TG 54:4

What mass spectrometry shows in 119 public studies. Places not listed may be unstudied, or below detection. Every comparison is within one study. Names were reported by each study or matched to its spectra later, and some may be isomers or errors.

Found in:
• blood plasma (Homo sapiens) [19 studies]
• liver (Mus musculus) [10 studies]
• blood plasma (Mus musculus) [8 studies]
• blood serum (Homo sapiens) [6 studies]
• feces (Homo sapiens) [4 studies]
• blood plasma (Rattus norvegicus) [4 studies]
• sciatic nerve (Mus musculus) [3 studies]
• cerebral cortex (Mus musculus) [3 studies]
• breast cancer cell lines (Homo sapiens) [2 studies]
• kidney cancer cell lines (Homo sapiens) [2 studies]
• liver cancer cell lines (Homo sapiens) [2 studies]
• prostate cancer cell lines (Homo sapiens) [2 studies]
• stomach cancer cell lines (Homo sapiens) [2 studies]
• thyroid cancer cells (Homo sapiens) [2 studies]
• urinary tract cancer cells (Homo sapiens) [2 studies]
• urine (Homo sapiens) [2 studies]
• Huh-7 Lok cells (Homo sapiens) [2 studies]
• subcutaneous adipose tissue (Homo sapiens) [2 studies]
• liver (Homo sapiens) [2 studies]
• heart (Mus musculus) [2 studies]
• cecal contents (Mus musculus) [2 studies]
• blood serum (Mus musculus) [2 studies]
• peritoneal macrophages (Mus musculus) [2 studies]
• bone marrow-derived macrophages (Mus musculus) [2 studies]
• retina (Mus musculus) [2 studies]
• skeletal muscle (Mus musculus) [2 studies]
• lung airways (Mus musculus) [2 studies]
• feces (microbial community with Homo sapiens) [2 studies]
• eggs (Aedes albopictus) [1 study]
• seed (Arabidopsis thaliana) [1 study]
• blood plasma (Bos taurus) [1 study]
• follicular fluid (Bos taurus) [1 study]
• duodenum (Canis lupus familiaris) [1 study]
• ileum (Canis lupus familiaris) [1 study]
• blood plasma (Canis lupus familiaris) [1 study]
• head (Drosophila melanogaster) [1 study]
• autonomic ganglia cancer cell lines (Homo sapiens) [1 study]
• biliary tract cancer cell lines (Homo sapiens) [1 study]
• bone cancer cell lines (Homo sapiens) [1 study]
• central nervous system cancer cell lines (Homo sapiens) [1 study]
• endometrium cancer cell lines (Homo sapiens) [1 study]
• haematopoietic and lymphoid cancer cell lines (Homo sapiens) [1 study]
• large intestine cancer cell lines (Homo sapiens) [1 study]
• lung cancer cell lines (Homo sapiens) [1 study]
• esophagus cancer cell lines (Homo sapiens) [1 study]
• ovary cancer cell lines (Homo sapiens) [1 study]
• pancreas cancer cell lines (Homo sapiens) [1 study]
• pleura cancer cell lines (Homo sapiens) [1 study]
• salivary gland cancer cell lines (Homo sapiens) [1 study]
• skin cancer cell lines (Homo sapiens) [1 study]
• soft tissue cancer cell lines (Homo sapiens) [1 study]
• upper aerodigestive tract cancer cell lines (Homo sapiens) [1 study]
• MDA-MB-468 cells (Homo sapiens) [1 study]
• adipocytes (Homo sapiens) [1 study]
• Huh7 cells (Homo sapiens) [1 study]
• GSC 8-11 cells (Homo sapiens) [1 study]
• pancreatic cyst fluid (Homo sapiens) [1 study]
• skeletal muscle (Homo sapiens) [1 study]
• muscle (Homo sapiens) [1 study]
• cerebrospinal fluid (Homo sapiens) [1 study]
• AML cell lines (Homo sapiens) [1 study]
• B-cell ALL cell lines (Homo sapiens) [1 study]
• B-cell lymphoma cell lines (Homo sapiens) [1 study]
• CML cell lines (Homo sapiens) [1 study]
• Ewing sarcoma cell lines (Homo sapiens) [1 study]
• T-cell ALL cell lines (Homo sapiens) [1 study]
• T-cell lymphoma cell lines (Homo sapiens) [1 study]
• bile duct cancer cell lines (Homo sapiens) [1 study]
• chondrosarcoma cell lines (Homo sapiens) [1 study]
• colorectal cancer cell lines (Homo sapiens) [1 study]
• endometrial cancer cell lines (Homo sapiens) [1 study]
• esophageal cancer cell lines (Homo sapiens) [1 study]
• giant cell tumor cells (Homo sapiens) [1 study]
• glioma cells (Homo sapiens) [1 study]
• other leukemia cell lines (Homo sapiens) [1 study]
• NSCLC cell lines (Homo sapiens) [1 study]
• small cell lung cancer cells (Homo sapiens) [1 study]
• Burkitt lymphoma cell lines (Homo sapiens) [1 study]
• diffuse large B-cell lymphoma cell lines (Homo sapiens) [1 study]
• Hodgkin lymphoma cell lines (Homo sapiens) [1 study]
• medulloblastoma cell lines (Homo sapiens) [1 study]
• melanoma cell lines (Homo sapiens) [1 study]
• mesothelioma cell lines (Homo sapiens) [1 study]
• multiple myeloma cells (Homo sapiens) [1 study]
• neuroblastoma cell lines (Homo sapiens) [1 study]
• osteosarcoma cell lines (Homo sapiens) [1 study]
• ovarian cancer cell lines (Homo sapiens) [1 study]
• pancreatic cancer cell lines (Homo sapiens) [1 study]
• soft tissue sarcoma cells (Homo sapiens) [1 study]
• upper aerodigestive cancer cells (Homo sapiens) [1 study]
• K562 cells (Homo sapiens) [1 study]
• tongue (Homo sapiens) [1 study]
• BT-549 cells (Homo sapiens) [1 study]
• CD4+ T cells (Homo sapiens) [1 study]
• breast milk (Homo sapiens) [1 study]
• visceral adipose tissue (Homo sapiens) [1 study]
• prostate (Homo sapiens) [1 study]
• 22Rv1 cells (Homo sapiens) [1 study]
• BE(2) cells (Homo sapiens) [1 study]
• CHLA-122 cells (Homo sapiens) [1 study]
• CHLA-15 cells (Homo sapiens) [1 study]
• hepatocytes (Homo sapiens) [1 study]
• HCT116 cells (Homo sapiens) [1 study]
• brain organoids (Homo sapiens) [1 study]
• intestinal lumen (Homo sapiens) [1 study]
• stool (Homo sapiens) [1 study]
• HEK293T cells (Homo sapiens) [1 study]
• thyroid (Homo sapiens) [1 study]
• aortic valve (Homo sapiens) [1 study]
• frontal cortex (Homo sapiens) [1 study]
• Hep3B cells (Homo sapiens) [1 study]
• HT-1080 cells (Homo sapiens) [1 study]
• A549 cells (Homo sapiens) [1 study]
• juvenile whole animal (Metacarcinus magister) [1 study]
• intestine (Mus musculus) [1 study]
• proximal small intestine (Mus musculus) [1 study]
• distal small intestine (Mus musculus) [1 study]
• dorsal root ganglion (Mus musculus) [1 study]
• macrophages (Mus musculus) [1 study]
• epididymal adipose tissue (Mus musculus) [1 study]
• cecum (Mus musculus) [1 study]
• cecum (Mus musculus with Bacteroides thetaiotaomicron) [1 study]
• kidney (Mus musculus) [1 study]
• basal ganglia (Mus musculus) [1 study]
• cerebellum (Mus musculus) [1 study]
• hippocampus (Mus musculus) [1 study]
• hypothalamus (Mus musculus) [1 study]
• medulla (Mus musculus) [1 study]
• midbrain (Mus musculus) [1 study]
• olfactory bulb (Mus musculus) [1 study]
• pons (Mus musculus) [1 study]
• thalamus (Mus musculus) [1 study]
• inguinal adipose tissue (Mus musculus) [1 study]
• perigonadal adipose tissue (Mus musculus) [1 study]
• heart ventricle (Mus musculus) [1 study]
• MC38 tumor (Mus musculus) [1 study]
• visceral adipose tissue (Mus musculus) [1 study]
• liver tumor (Mus musculus) [1 study]
• feces (Mus musculus) [1 study]
• CD4+ T cells (Mus musculus) [1 study]
• portal vein plasma (Mus musculus) [1 study]
• supraspinatus muscle (Rattus norvegicus) [1 study]
• distal colon (Rattus norvegicus) [1 study]
• colon (Rattus norvegicus) [1 study]
• intestinal neoplasm (Rattus norvegicus) [1 study]
• hippocampus (Rattus norvegicus) [1 study]
• gastrocnemius muscle (Rattus norvegicus) [1 study]
• heart (Rattus norvegicus) [1 study]
• kidney (Rattus norvegicus) [1 study]
• lung (Rattus norvegicus) [1 study]
• liver (Rattus norvegicus) [1 study]
• fruit (Solanum lycopersicum) [1 study]

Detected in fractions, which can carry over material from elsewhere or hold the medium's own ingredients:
• corpus luteum, lipid droplets (Bos taurus) [1 study]
• culture medium (Homo sapiens) [1 study]
• blood plasma, HDL (Homo sapiens) [1 study]
• skeletal muscle, mitochondria (Homo sapiens) [1 study]
• frontal cortex, extracellular vesicles (Homo sapiens) [1 study]
• kidney cortex, mitochondria (Rattus norvegicus) [1 study]
• cultured cells, culture medium (Veillonella parvula) [1 study]

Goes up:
• db/db diabetic vs db/m control, in blood plasma of mice: 2.9x (n=5)
• diet reversal to 10% fat vs continued high-fat diet, both with streptozotocin, at 24 weeks, in blood plasma of male C57BL/6 mice: 1.7x (n=9)
• 2 h after control fat meal vs fasting baseline, in blood plasma of healthy adults in a meal-challenge crossover study: 2.7x (n=20)
• 2 h vs 0 h after a control-fat meal, in blood plasma of healthy adult volunteers: 3.3x (n=20)
• 4 h vs 0 h after a control-fat meal, in blood plasma of healthy adult volunteers: 2.7x (n=20)
• 2 h after control fat meal vs before the meal, in blood plasma of healthy adults: 3.2x (n=20)
• 4 h after control fat meal vs before the meal, in blood plasma of healthy adults: 2.8x (n=20)
• 2 h vs 0 h after control fat meal, in blood plasma of healthy adults: 3.3x (n=20)
• 4 h vs 0 h after control fat meal, in blood plasma of healthy adults: 2.8x (n=20)
• 2 h vs 0 h after a control fat meal, in blood plasma of healthy adults: 2.3x (n=20)
• 4 h vs 0 h after a control fat meal, in blood plasma of healthy adults: 2x (n=20)
• 2 h after control fat meal vs baseline, in blood plasma of healthy adult volunteers: 2.6x (n=20)
• 4 h after control fat meal vs baseline, in blood plasma of healthy adult volunteers: 2.1x (n=20)
• 2 h vs 0 h after control fat meal, in blood plasma of healthy adult humans: 3x (n=20)
• 4 h vs 0 h after control fat meal, in blood plasma of healthy adult humans: 2.6x (n=20)
• 4 h after control fat meal vs before the meal, in blood plasma of healthy adults: 2.7x (n=20)
• 4 h after control fat meal vs before the meal, in blood plasma of healthy adults: 2.6x (n=20)
• high-fat diet vs low-fat control diet, after meal, in blood plasma of rats fed a high-fat diet vs blood plasma of rats fed a low-fat control diet: 1.5x (n=10)
• streptozotocin-induced diabetes (16 weeks) vs non-diabetic vehicle, in blood plasma of adult male FVB/NJ mice: 3.3x (n=6)
• PTEN and TP53 knockout vs wild type, both 1 month old, in human iPSC-derived brain organoids: 2x (n=5)
• PTEN, TP53, CDKN2A and CDKN2B knockout vs wild type, both 1 month old, in human iPSC-derived brain organoids: 2.8x (n=5)
• PTEN and TP53 knockout vs wild type, both 4 months old, in human iPSC-derived brain organoids: 4.1x (n=5)
• PTEN, TP53, CDKN2A and CDKN2B knockout vs wild type, both 4 months old, in human iPSC-derived brain organoids: 3x (n=5)
• eleostearic acid (25 µM, 8 h) vs vehicle, both with non-targeting siRNA, in human BT-549 breast cancer cells: 2x (n=3)
• eleostearic acid (25 µM, 8 h) vs vehicle, both with ACSL1 siRNA, in human BT-549 breast cancer cells: 1.9x (n=3)
• high-fat diet vs control diet, at 16 weeks, in dorsal root ganglia of male C57BL/6 mice: 4.5x (n=10)
• high-fat diet vs control diet, at 24 weeks, in dorsal root ganglia of male C57BL/6 mice: 4.4x (n=10)
• vegan diet vs omnivore diet, in stool of healthy adult volunteers: 2.4x (n=8)
• outer layer of 3D spheroid vs 2D monolayer, in human HCT 116 colon carcinoma cells: 5.7x (n=4)
• infarct region 3 h after ischemia/reperfusion vs sham control, in left ventricle heart tissue of mice: 4.1x (n=6)
• border region 3 h after ischemia/reperfusion vs sham control, in left ventricle heart tissue of mice: 2.7x (n=6)
• oleic acid (24 h) vs basal medium, in wild-type PNPLA3 cells, in human Hep3B cells expressing wild-type PNPLA3: 2.9x (n=12)
• oleic acid (24 h) vs basal medium, in PNPLA3(I148M) cells, in human Hep3B cells expressing PNPLA3(I148M): 2.8x (n=12)
• 1000 nM methotrexate (24 h) vs vehicle, in human K562 cells: 1.7x (n=10)
• PFOA vs vehicle, in liver of female humanized PPARa mice: 2.1x (n=6)
• PFOA vs vehicle, in liver of male humanized PPARa mice: 2.5x (n=5)
• maternal high-fat diet vs maternal control diet, offspring on control diet, in liver of adult male C57BL/6 mice: 4.9x (n=5)
• high-fat diet for mother and offspring vs control diet for both, in liver of adult male C57BL/6 mice: 6x (n=4)

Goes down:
• resistant starch diet vs control starch diet, in blood plasma of rats: 1.7x (n=7)
• saturated fat diet (4 weeks) vs baseline, in blood plasma from adult women: 1.6x (n=7)
• high-fat diet vs control diet, at 16 weeks, in blood plasma of male C57BL/6 mice: 1.6x (n=10)
• enteral nutrition diet vs omnivore diet, day 5, in blood plasma of healthy adult volunteers: 1.6x (n=9)
• lauric acid-rich diet vs normal chow, both with vehicle, in plasma of female mice with experimental autoimmune encephalomyelitis: 2.3x (n=9)
• myriocin vs no myriocin, both on trans-unsaturated high-fat diet, in blood plasma of Ldlr-/- mice fed a high-fat diet enriched in trans unsaturated fatty acids: 1.7x (n=10)
• alkylglycerol diet vs standard chow, in non-transgenic mice, in blood plasma of 26-week-old female mice: 1.8x (n=11)
• alkylglycerol diet vs standard chow, in dilated cardiomyopathy, in blood plasma of 26-week-old male mice: 1.9x (n=8)
• fish oil vs control, in colon of rats: 3.4x (n=3)
• fish oil vs no fish oil, both with AOM, in colon of rats: 2.2x (n=3)
• fish oil vs no fish oil, without tumor, in distal colon of rats: 2.1x (n=3)
• diet reversal to 10% fat vs continued high-fat diet, at 24 weeks, in dorsal root ganglia of male C57BL/6 mice: 2.5x (n=10)
• diet reversal to 10% fat vs continued high-fat diet, both with streptozotocin, at 24 weeks, in dorsal root ganglia of male C57BL/6 mice: 2.6x (n=10)
• exclusive enteral nutrition diet vs omnivore diet, in stool of healthy adult volunteers: 3.7x (n=10)
• dilated cardiomyopathy vs non-transgenic, both on standard chow, in ventricles of 26-week-old female mice: 2x (n=8)
• alkylglycerol diet vs standard chow, in dilated cardiomyopathy, in ventricles of 26-week-old female mice: 3.8x (n=7)
• alkylglycerol diet vs standard chow, in non-transgenic mice, in ventricles of 26-week-old female mice: 4.2x (n=11)
• alkylglycerol diet vs standard chow, in dilated cardiomyopathy, in ventricles of 26-week-old male mice: 3.4x (n=8)
• alkylglycerol diet vs standard chow, in non-transgenic mice, in ventricles of 26-week-old male mice: 2.8x (n=7)
• macrophage Hif1a knockout vs wild type, maternal high-fat diet and control diet for offspring, in liver of adult male C57BL/6 mice: 5x (n=5)
• house dust mite sensitization vs saline, filtered air, in microdissected lung airways of adult male BALB/c mice: 1.6x (n=8)
• dnPI3K transgene (homozygous) vs non-transgenic, females, in ventricles of approximately 20-week-old female FVB/N mice: 1.5x (n=11)

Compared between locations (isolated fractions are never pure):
• bone marrow-derived macrophages vs resident peritoneal macrophages, in Mus musculus: 2.3x lower (n=6)
• infarct vs remote region 3 days after ischemia/reperfusion, in left ventricle heart tissue of mice: 1.7x lower (n=6)